Title: Nubpl – Iron-sulfur cluster transfer protein Nubpl, Drosophila melanogaster

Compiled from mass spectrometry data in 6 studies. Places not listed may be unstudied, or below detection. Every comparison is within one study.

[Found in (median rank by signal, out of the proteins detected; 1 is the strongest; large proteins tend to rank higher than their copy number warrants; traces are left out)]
• S2R+ cells — rank 2300 of 4200 (1 study)
• head — rank 3300 of 5800 (2 studies, 2900 to 3600)
• testis — rank 3400 of 5700 (1 study)

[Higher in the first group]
• dissected guts of adult male Drosophila melanogaster | P. entomophila infection (16 h) vs uninfected | 1.8x (n=5)
• dissected guts of adult female Drosophila melanogaster | P. entomophila infection (16 h) vs uninfected | 1.6x (n=5)

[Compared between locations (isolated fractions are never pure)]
• Drosophila melanogaster | jump muscle vs flight muscle | 2.5x lower (n=2)